**Equus caballus S100A16 (S100 calcium binding protein A16)**

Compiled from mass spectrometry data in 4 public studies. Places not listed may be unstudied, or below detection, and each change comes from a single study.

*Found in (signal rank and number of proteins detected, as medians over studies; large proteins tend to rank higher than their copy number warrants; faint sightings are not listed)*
articular cartilage	#1000 of 3000 (1 study)
endometrium	#1100 of 2000 (1 study)
myofibroblasts	#1600 of 3200 (1 study)
right atrium	#2600 of 4800 (1 study)
left atrium	#2600 of 4500 (1 study)
right ventricle	#2700 of 4600 (1 study)
left ventricle	#2900 of 4500 (1 study)